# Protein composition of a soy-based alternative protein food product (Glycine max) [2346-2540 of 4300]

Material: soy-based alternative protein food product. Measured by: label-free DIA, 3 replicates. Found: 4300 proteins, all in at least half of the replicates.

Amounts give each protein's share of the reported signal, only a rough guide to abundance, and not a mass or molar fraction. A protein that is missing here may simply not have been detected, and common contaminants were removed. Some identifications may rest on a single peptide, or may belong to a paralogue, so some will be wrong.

| id | protein name | share (ppm) | found in |
| --- | --- | --- | --- |
| LOC100789754 | Homoserine kinase | 6.9 | 3/3 |
| LOC100801575 | Adenylosuccinate lyase | 6.9 | 3/3 |
| LOC100777797 | Transmembrane protein 214-A | 6.9 | 3/3 |
| A0A0R0JLY7 | phosphomevalonate kinase | 6.9 | 3/3 |
| LOC100788478 | AAA+ ATPase domain-containing protein | 6.9 | 3/3 |
| G6PDH8 | Glucose-6-phosphate 1-dehydrogenase | 6.9 | 3/3 |
| LOC100305717 | Mitochondrial import inner membrane translocase subunit | 6.9 | 3/3 |
| LOC100305672 | OBG-type G domain-containing protein | 6.9 | 3/3 |
| LOC100500400 | ATP synthase subunit e, mitochondrial | 6.9 | 3/3 |
| LOC100798272 | 3-hydroxyisobutyrate dehydrogenase | 6.9 | 3/3 |
| C6SXF5 | DNA-directed RNA polymerase subunit | 6.9 | 3/3 |
| I1J8M6 | GDP-mannose 4,6-dehydratase | 6.9 | 3/3 |
| LOC100793920 | Golgin candidate 6 | 6.9 | 3/3 |
| LOC100789873 | Uncharacterized protein | 6.9 | 3/3 |
| GLYMA_16G143300 | SCP domain-containing protein | 6.8 | 3/3 |
| LOC100792852 | Pectinesterase | 6.8 | 3/3 |
| LOC100807564 | S-methyl-5-thioribose kinase | 6.8 | 3/3 |
| LOC100811127 | Hcy-binding domain-containing protein | 6.8 | 3/3 |
| A0A0R0FR69 | Imidazole acetol-phosphate transaminase | 6.8 | 3/3 |
| A0A0R0I1A5 | Casein kinase substrate phosphoprotein PP28 domain-containing protein | 6.8 | 3/3 |
| LOC100777958 | Flavin-containing monooxygenase | 6.8 | 3/3 |
| LOC100805567 | UBC core domain-containing protein | 6.8 | 3/3 |
| LOC100527919 | Cystatin domain-containing protein | 6.8 | 3/3 |
| I1LUZ9 | Thioredoxin domain-containing protein | 6.8 | 3/3 |
| LOC100781158 | Pyruvate kinase | 6.8 | 3/3 |
| A0A0R0IJJ5 | ethanolamine-phosphate cytidylyltransferase | 6.8 | 3/3 |
| LOC100780845 | PCI domain-containing protein | 6.8 | 3/3 |
| LOC100786604 | UPF0613 protein PB24D3.06c | 6.8 | 3/3 |
| K7K898 | RRM domain-containing protein | 6.8 | 3/3 |
| LOC100814116 | Thioredoxin domain-containing protein | 6.8 | 3/3 |
| LOC547600 | Purple acid phosphatase | 6.7 | 3/3 |
| LOC100799842 | Peroxygenase 5 | 6.7 | 3/3 |
| I1JZT5 | Plasma membrane ATPase | 6.7 | 3/3 |
| SOD1 | Superoxide dismutase [Cu-Zn] | 6.7 | 3/3 |
| LOC100801209 | phosphoribosylaminoimidazolesuccinocarboxamide synthase | 6.7 | 3/3 |
| GLYMA_13G253800 | Peptide-methionine (R)-S-oxide reductase | 6.7 | 3/3 |
| GLYMA_11G250100 | Mitochondrial import receptor subunit TOM20 | 6.7 | 3/3 |
| LOC100808721 | Tyrosine-protein phosphatase domain-containing protein | 6.7 | 3/3 |
| I1L5B3 | Uncharacterized protein | 6.7 | 3/3 |
| LOC100783594 | Branched-chain-amino-acid aminotransferase | 6.7 | 3/3 |
| LOC100500267 | Thioredoxin-like fold domain-containing protein | 6.6 | 3/3 |
| GLYMA_13G072300 | Uncharacterized protein | 6.6 | 3/3 |
| LOC100794849 | Phospholipase D | 6.6 | 3/3 |
| LOC100789017 | Mitochondrial dicarboxylate/tricarboxylate transporter DTC | 6.6 | 3/3 |
| I1M6M4 | peptidylprolyl isomerase | 6.6 | 3/3 |
| LOC100789132 | Proteasome assembly chaperone 1 | 6.6 | 3/3 |
| LOC100805404 | WD_REPEATS_REGION domain-containing protein | 6.6 | 3/3 |
| LOC100527458 | E2 ubiquitin-conjugating enzyme | 6.6 | 3/3 |
| LOC100808837 | NEDD8-activating enzyme E1 catalytic subunit | 6.6 | 3/3 |
| LOC100786470 | Cystathionine beta-lyase | 6.6 | 3/3 |
| I1JTW0 | NADH:ubiquinone oxidoreductase-like 20kDa subunit domain-containing protein | 6.6 | 3/3 |
| A0A0R0J9Y0 | Vesicle-fusing ATPase | 6.6 | 3/3 |
| LOC100787109 | inorganic diphosphatase | 6.6 | 3/3 |
| LOC100804231 | UPF0613 protein PB24D3.06c | 6.6 | 3/3 |
| K7LG58 | Cyclic nucleotide-binding domain-containing protein | 6.6 | 3/3 |
| A0A0R0FYE3 | Protein transport protein SEC23 | 6.6 | 3/3 |
| LOC100805275 | sulfate adenylyltransferase | 6.6 | 3/3 |
| LOC100785536 | Beta-hexosaminidase | 6.6 | 3/3 |
| I1JVP4 | COP9 signalosome complex subunit 6 | 6.5 | 3/3 |
| LOC100790095 | ER membrane protein complex subunit 1 | 6.5 | 3/3 |
| C6TAH8 | Uncharacterized protein | 6.5 | 3/3 |
| LOC100809877 | Mitochondrial proton/calcium exchanger protein | 6.5 | 3/3 |
| I1JJE3 | Vta1 domain-containing protein | 6.5 | 3/3 |
| A0A0R0GGA5 | Ubiquitin-like domain-containing protein | 6.5 | 3/3 |
| A0A0R0H4D9 | Uncharacterized protein | 6.5 | 3/3 |
| K7LXV4 | Major facilitator superfamily (MFS) profile domain-containing protein | 6.5 | 3/3 |
| LOC100527672 | MICOS complex subunit Mic10 | 6.5 | 3/3 |
| A0A0R0F896 | Serine aminopeptidase S33 domain-containing protein | 6.5 | 3/3 |
| I1MTK0 | Nucleobase-ascorbate transporter 6 | 6.5 | 3/3 |
| LOC100803958 | EGF-like domain-containing protein | 6.4 | 3/3 |
| LOC100786867 | TLDc domain-containing protein | 6.4 | 3/3 |
| LOC100788418 | Eukaryotic translation initiation factor 3 subunit E | 6.4 | 3/3 |
| LOC548006 | Mitochondrial phosphate transporter | 6.4 | 3/3 |
| LOC100795668 | Carboxypeptidase | 6.4 | 3/3 |
| LOC100790294 | DUF7906 domain-containing protein | 6.4 | 3/3 |
| LOC100784239 | 3-hydroxyisobutyrate dehydrogenase-like 1, mitochondrial | 6.4 | 3/3 |
| LOC100792750 | glycerophosphodiester phosphodiesterase | 6.4 | 3/3 |
| LOC100802258 | tryptophan synthase | 6.4 | 3/3 |
| C6SW33 | UBC core domain-containing protein | 6.4 | 3/3 |
| LOC100776352 | C2H2-type domain-containing protein | 6.4 | 3/3 |
| A0A0R0GPX0 | Transmembrane protein 214 | 6.4 | 3/3 |
| LOC100811755 | Glutaminyl-peptide cyclotransferase | 6.4 | 3/3 |
| A0A0R4J5B5 | 3-isopropylmalate dehydrogenase | 6.4 | 3/3 |
| LOC100807452 | Cytochrome b5 heme-binding domain-containing protein | 6.4 | 3/3 |
| A0A0R0JHV9 | Transferring glycosyl group transferase | 6.3 | 3/3 |
| LOC100787294 | phospholipase A2 | 6.3 | 3/3 |
| A0A368UHG0 | Reactive oxygen species modulator 1 | 6.3 | 3/3 |
| LOC100784152 | Peroxisomal membrane protein PEX14 | 6.3 | 3/3 |
| LOC100816978 | galactinol--sucrose galactosyltransferase | 6.3 | 3/3 |
| LOC100814371 | NADH dehydrogenase [ubiquinone] 1 alpha subcomplex subunit 6 | 6.3 | 3/3 |
| LOC100807708 | ER membrane protein complex subunit 1 | 6.3 | 3/3 |
| I1MZ22 | Phosphoinositide phospholipase C | 6.3 | 3/3 |
| A0A0R0H3H7 | MD-2-related lipid-recognition domain-containing protein | 6.3 | 3/3 |
| A0A7Y0KG15 | Ribonuclease VapC | 6.3 | 3/3 |
| LOC100805178 | FAS1 domain-containing protein | 6.3 | 3/3 |
| LOC100804026 | MPN domain-containing protein | 6.3 | 3/3 |
| LOC100798241 | Uncharacterized protein | 6.2 | 3/3 |
| I1NF61 | Thioredoxin domain-containing protein | 6.2 | 3/3 |
| LOC100791933 | Aminotransferase class I/classII domain-containing protein | 6.2 | 3/3 |
| LOC100499920 | Ribosomal protein L19 | 6.2 | 3/3 |
| PIP2-1 | Aquaporin PIP2-1 | 6.2 | 3/3 |
| LOC100809730 | Beta-adaptin-like protein | 6.2 | 3/3 |
| I1LV52 | Multiple organellar RNA editing factor 8, chloroplastic/mitochondrial | 6.2 | 3/3 |
| LOC100784230 | UBX domain-containing protein | 6.2 | 3/3 |
| I1KX25 | Arf-GAP domain-containing protein | 6.2 | 3/3 |
| LOC100813066 | Caleosin | 6.2 | 3/3 |
| LOC100170739 | Citrate synthase | 6.2 | 3/3 |
| sra2 | Small GTP-binding protein | 6.2 | 3/3 |
| C6TM03 | Malate dehydrogenase | 6.2 | 3/3 |
| LOC100500583 | Ferredoxin | 6.2 | 3/3 |
| ITPK1 | Inositol-tetrakisphosphate 1-kinase 1 | 6.2 | 3/3 |
| LOC100776843 | CDK5RAP3-like protein | 6.2 | 3/3 |
| PURA | Adenylosuccinate synthetase, chloroplastic | 6.2 | 3/3 |
| C6T337 | PRA1 family protein | 6.2 | 3/3 |
| LOC100779837 | Plastid lipid-associated protein/fibrillin conserved domain-containing protein | 6.2 | 3/3 |
| GLYMA_17G124500 | Tr-type G domain-containing protein | 6.2 | 3/3 |
| LOC100789480 | Dolichyl-diphosphooligosaccharide--protein glycosyltransferase subunit 3B | 6.2 | 3/3 |
| LOC100527411 | Uncharacterized protein | 6.2 | 3/3 |
| I1JGU0 | Transmembrane protein 208 homolog | 6.1 | 3/3 |
| LOC100812565 | UDP-glucose 4-epimerase | 6.1 | 3/3 |
| LOC100776780 | Glycylpeptide N-tetradecanoyltransferase | 6.1 | 3/3 |
| LOC100781899 | Carboxypeptidase | 6.1 | 3/3 |
| LOC100305968 | Rhodanese domain-containing protein | 6.1 | 3/3 |
| LOC100787900 | G3BP-like protein | 6.1 | 3/3 |
| C6SWT2 | U6 snRNA-associated Sm-like protein LSm8 | 6.1 | 3/3 |
| LOC100806165 | Enoyl reductase (ER) domain-containing protein | 6.1 | 3/3 |
| LOC100789053 | pyruvate decarboxylase | 6.1 | 3/3 |
| A0A0R4J4A7 | Glycine cleavage system H protein | 6.1 | 3/3 |
| LOC547729 | Beta-glucosidase | 6.1 | 3/3 |
| I1K449 | SH3 domain-containing protein | 6.1 | 3/3 |
| LOC100793930 | AP-2 complex subunit alpha | 6.1 | 3/3 |
| LOC547714 | DUF1338 domain-containing protein | 6 | 3/3 |
| LOC100527893 | Uridine kinase | 6 | 3/3 |
| I1LMV4 | Lipoyl-binding domain-containing protein | 6 | 3/3 |
| LOC100781585 | C2 domain-containing protein | 6 | 3/3 |
| C6TKZ5 | Anamorsin homolog | 6 | 3/3 |
| LOC100788170 | Uncharacterized protein | 6 | 2/3 |
| A0A0R0FK88 | Protein YIP | 6 | 3/3 |
| LOC100809310 | Tocopherol cyclase | 6 | 3/3 |
| LOC100798328 | Branched-chain-amino-acid aminotransferase | 6 | 3/3 |
| A0A0R0HJQ9 | STI1 domain-containing protein | 6 | 3/3 |
| LOC100799195 | Fe2OG dioxygenase domain-containing protein | 6 | 3/3 |
| LOC100815571 | Ribosomal protein L10e/L16 domain-containing protein | 6 | 2/3 |
| I1LVB6 | J domain-containing protein | 6 | 3/3 |
| C6SY94 | Uncharacterized protein | 6 | 3/3 |
| C6SYQ7 | Sm protein F | 6 | 3/3 |
| LOC100804156 | GCV_T domain-containing protein | 6 | 3/3 |
| PEPC17 | phosphoenolpyruvate carboxylase | 6 | 3/3 |
| LOC100798104 | SKP1-like protein | 6 | 3/3 |
| ALDH6B2 | methylmalonate-semialdehyde dehydrogenase (CoA acylating) | 6 | 3/3 |
| LOC100788066 | GTP-binding protein SAR1A | 5.9 | 3/3 |
| LOC100798883 | galactinol--sucrose galactosyltransferase | 5.9 | 3/3 |
| LOC100782686 | Protein HEAT INTOLERANT 4-like | 5.9 | 3/3 |
| A0A0R0ESU5 | ANK_REP_REGION domain-containing protein | 5.9 | 3/3 |
| LOC100306661 | Uncharacterized protein | 5.9 | 3/3 |
| C6T2R2 | RING-type domain-containing protein | 5.9 | 3/3 |
| LOC100782992 | Importin subunit alpha | 5.9 | 3/3 |
| LOC100796059 | Uncharacterized protein | 5.9 | 3/3 |
| LOC100800889 | Uncharacterized protein | 5.9 | 3/3 |
| rpl14 | Large ribosomal subunit protein uL14c | 5.9 | 3/3 |
| LOC100775688 | Translation initiation factor IF2/IF5 domain-containing protein | 5.9 | 3/3 |
| LOC100819486 | Eukaryotic translation initiation factor 3 subunit I | 5.9 | 3/3 |
| LOC100797487 | J domain-containing protein | 5.9 | 3/3 |
| A0A0R0JZ70 | UBC core domain-containing protein | 5.9 | 3/3 |
| LOC100800054 | Dihydroorotate dehydrogenase (quinone), mitochondrial | 5.9 | 3/3 |
| I1JIA6 | Protein transport protein Sec61 subunit gamma | 5.9 | 3/3 |
| I1N8K4 | HIT domain-containing protein | 5.9 | 3/3 |
| LOC100809471 | Importin N-terminal domain-containing protein | 5.9 | 3/3 |
| LOC100792620 | Amine oxidase domain-containing protein | 5.9 | 3/3 |
| LOC100306247 | Mitochondrial ATP synthase 6 kDa subunit | 5.9 | 3/3 |
| LOC100806288 | Importin subunit alpha | 5.8 | 3/3 |
| LOC100778569 | 50S ribosomal protein L18, chloroplastic | 5.8 | 3/3 |
| I1MS38 | Eukaryotic translation initiation factor 3 subunit K | 5.8 | 3/3 |
| K7KTV2 | AB hydrolase-1 domain-containing protein | 5.8 | 2/3 |
| A0A0R0GV88 | Sialidase domain-containing protein | 5.8 | 3/3 |
| LOC100779549 | MPN domain-containing protein | 5.8 | 3/3 |
| GLYMA_12G078400 | DNA damage-binding protein 1 | 5.8 | 3/3 |
| GLYMA_14G101800 | Phytocyanin domain-containing protein | 5.8 | 3/3 |
| C6SZH5 | Signal recognition particle 19 kDa protein | 5.8 | 3/3 |
| LOC100793862 | Reticulon-like protein | 5.8 | 3/3 |
| LOC100798299 | Short-chain dehydrogenase reductase 3b-like | 5.8 | 3/3 |
| I1N0I5 | Uncharacterized protein | 5.8 | 3/3 |
| I1MQU2 | PHD finger protein ALFIN-LIKE | 5.8 | 3/3 |
| I1JHH9 | PX domain-containing protein | 5.8 | 3/3 |
| LOC100783163 | Polyadenylate-binding protein | 5.8 | 3/3 |
| GLYMA_08G051200 | Tr-type G domain-containing protein | 5.8 | 3/3 |
| GLYMA_05G115000 | Uncharacterized protein | 5.8 | 3/3 |
| A0A0R0HJR9 | 50S ribosomal protein L17, chloroplastic | 5.8 | 3/3 |
| A0A0R0FNH1 | CBS domain-containing protein | 5.7 | 3/3 |
| I1J919 | Tetratricopeptide SHNi-TPR domain-containing protein | 5.7 | 3/3 |
| A0A0R0E9X9 | ACT domain-containing protein ACR | 5.7 | 3/3 |
| LOC100786873 | Histone H2A/H2B/H3 domain-containing protein | 5.7 | 3/3 |
| LOC100793964 | Electron transfer flavoprotein subunit alpha | 5.7 | 3/3 |
| LOC100816894 | Clustered mitochondria protein homolog | 5.7 | 3/3 |
| A0A0R0EQG6 | Pyruvate kinase | 5.7 | 3/3 |